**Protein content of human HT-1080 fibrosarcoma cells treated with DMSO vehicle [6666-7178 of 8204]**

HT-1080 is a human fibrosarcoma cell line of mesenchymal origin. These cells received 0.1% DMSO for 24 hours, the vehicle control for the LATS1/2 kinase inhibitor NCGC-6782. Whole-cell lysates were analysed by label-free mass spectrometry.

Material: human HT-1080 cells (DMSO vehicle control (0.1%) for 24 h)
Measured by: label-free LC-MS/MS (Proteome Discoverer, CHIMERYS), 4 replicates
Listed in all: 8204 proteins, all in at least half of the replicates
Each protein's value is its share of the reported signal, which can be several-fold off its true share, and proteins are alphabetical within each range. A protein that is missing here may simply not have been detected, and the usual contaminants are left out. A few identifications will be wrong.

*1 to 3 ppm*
AAMDC
ABCB1
ABCC10
ABLIM3
ACAP3
ACSM3
ACYP2
ADCK1
ADCY6
ADGRA3
ADGRG6
ADH4
ADH6
AFF1
AGAP1
AGAP2
AGTPBP1
AHCYL2
AKT1S1
ALS2
AMD1
AMMECR1L
AMT
ANKIB1
ANKRD54
ANO8
ARHGEF3
ARMC9
ARSK
ASB1
ASB3
ASDURF
ASF1B
ASXL1
ATF1
ATF2
ATP8B1
ATP9A
ATP9B
AZI2
B2M
B4GALT3
BACE2
BAD
BAG1
BAHD1
BCAS3
BCORL1
BHLHE40
BLOC1S3
BLOC1S6
BLTP1
BNIP3
BNIP3L
BORCS7
BPGM
BRWD1
BTBD9
BTN3A2
BTN3A3
C19orf12
C1orf226
C1QTNF6
C2orf76
C5orf24
C9orf72
CACHD1
CADPS2
CARMIL2
CASC3
CASP10
CCDC18
CCDC77
CCHCR1
CCNL2
CCNT2
CCP110
CDC25C
CDK10
CDK16
CDYL2
CELSR1
CENPI
CENPL
CENPO
CEP152
CEP72
CEP76
CEP85
CERCAM
CETN3
CFB
CLCN6
CLOCK
CMC1
CNKSR3
CNNM2
CNOT6L
CNTLN
COL18A1
COMTD1
COP1
COPRS
CPE
CPQ
CRBN
CREB3L2
CTDSPL
CTNNA2
CUL9
DCTN5
DDHD1
DDX19B
DENND1A
DENND3
DEPDC1B
DGKK
DGKZ
DNAH5
DNAJB2
DNASE1L1
DNMT3B
DOCK6
DONSON
DTNB
DTNBP1
DXO
E2F3
E2F6
EBAG9
ECSCR
EEF1AKMT2
EFCAB14
EFNA5
EGFL7
EIF1
EIF2AK3
EMB
ENGASE
ENTR1
EPB41L4B
ERBB3
ERICH1
ESRP2
EXO1
EYA4
F3
FAAH
FAM117B
FAM118A
FAM3A
FAM50B
FAM83G
FBH1
FBN1
FBXO21
FBXO31
FBXW9
FERRY3
FGF2
FGFR1OP2
FTL
FYN
FZR1
GABPB1
GALNS
GALNT16
GALT
GDPD1
GEN1
GFOD2
GGNBP2
GINM1
GMNN
GNAZ
GON4L
GPC4
GPD1
GPR176
GPSM1
GRAMD4
GRB10
GSKIP
GTF3C6
HDAC8
HECTD4
HIVEP1
HIVEP2
HNF4G
HOOK1
HOXC13
HPSE
HSCB
HSD3B7
HSP90AA5P
HSPBAP1
ICAM2
IFNGR1
IFT172
IFT81
IL17RA
INO80E
INPP4A
INSR
INTS15
IPPK
IRAK2
IRAK4
IRS2
ITPRIPL2
JAG1
JMY
KBTBD6
KCNAB2
KCNQ5
KDELR3
KDM4A
KDM8
KHK
KIAA1549L
KIF16B
KIFAP3
KLHL24
KLHL7
LAYN
LIN37
LIN54
LMTK2
LPIN2
LRP4
LRRC58
LTBR
MACIR
MAD2L1BP
MAF1
MAFG
MAN2B2
MAOA
MAP2K5
MAP7
MAST4
MATN3
MCC
MCM9
MCPH1
MCRIP2
MDFIC
MDK
MED11
METAP1D
METTL26
METTL8
MEX3C
MFSD8
MIER2
MKRN1
MND1
MPP7
MREG
MRPL30
MRPL51
MSANTD2
MTERF1
MTRF1L
MTSS2
MTUS1
MUC19
MYL6B
MYO1A
MZT2B
N4BP2L2
NAA11
NAB2
NACC2
NARF
NBPF8
NCOA7
NDST1
NDUFAF6
NECTIN1
NEK4
NGRN
NHEJ1
NHSL1
NKIRAS2
NPHP3
NR1H2
NRBF2
NRCAM
OAF
ODF2
OGFRL1
ORAI1
OSMR
PAG1
PAH
PAIP2
PAN2
PANK1
PARP16
PCDHB2
PCGF1
PDRG1
PDZD11
PEX10
PEX13
PGPEP1
PHACTR4
PHLDA3
PIAS2
PIK3AP1
PIP4P2
PIPSL
PLEKHA7
PLEKHG5
PLK2
POLK
POLL
POLM
POLR1H
POLR2M
POLR3H
POMT2
PORCN
PPFIA3
PPP1R16A
PPP2R2D
PPRC1
PRDM15
PRDM2
PRKAB2
PRKAR1B
PRKCB
PRMT6
PSEN2
PSMC3IP
PTP4A2
PTPN3
PTS
R3HCC1L
R3HDM2
R3HDM4
RABIF
RABL2A
RAP2A
RBM18
RBM41
RBMS3
RBSN
RC3H1
RCHY1
RELL1
RESF1
REST
RFFL
RFLNB
RFWD3
RFX7
RGPD5
RHBDF1
RHOF
RINL
RNF10
RNF216
RNF34
RNF41
RNFT1
RP9
RPL36AL
RPS6KB1
RPS6KB2
RTN4RL2
RUSC1
RYBP
S100PBP
SAPCD2
SASS6
SATB1
SAV1
SCLT1
SDCCAG8
SELENOK
SELENOS
SEMA3B
SERPINF1
SERPINI1
SEZ6L2
SFN
SGCE
SHQ1
SHROOM3
SIAE
SIX5
SKA2
SLC11A2
SLC22A3
SLC25A16
SLC25A21
SLC25A26
SLC25A29
SLC25A36
SLC25A52
SLC26A2
SLC26A6
SLC35A1
SLC38A5
SLC38A7
SLC7A6OS
SLC9A7
SMPD1
SMUG1
SNAPC1
SNRNP48
SNX13
SNX24
SP140L
SPOP
SPPL3
SPRED1
SPRED2
SREBF1
SSX2IP
ST3GAL4
STEAP2
STK17B
STK33
STK38L
STX2
STXBP2
STXBP4
STYX
SULF2
SULT1A2
SULT2A1
SUPT4H1
SYNE3
SZT2
TAF1A
TAF1B
TAF8
TAF9
TANC2
TBC1D9
TBCK
TCEAL1
TCEANC2
TDRKH
TEDC1
TICRR
TIFA
TIGD1
TINF2
TIPIN
TLE4
TLK1
TLK2
TMCO4
TMEM104
TMEM14C
TMEM175
TMEM248
TMEM45B
TMEM9
TMT1B
TNFRSF21
TNKS
TOMM40L
TRMT2B
TTC12
TTC3
TUBB4A
TUBG2
TUBGCP5
TXNIP
TYRO3
TYW3
TYW5
UBXN8
UGT2B10
ULBP3
UPRT
USP20
USP26
USP6NL
VAMP4
VPS54
WASF3
WDR25
WDR47
WDR73
WDR83
WEE1
WIPF2
XRCC3
ZBTB4
ZCCHC2
ZDHHC17
ZDHHC21
ZDHHC7
ZFX
ZFYVE27
ZNF277
ZNF316
ZNF385A
ZNF444
ZNF646
ZNF655
ZNF746
ZNF791
ZNF827
ZNF830
ZNG1C
ZNHIT3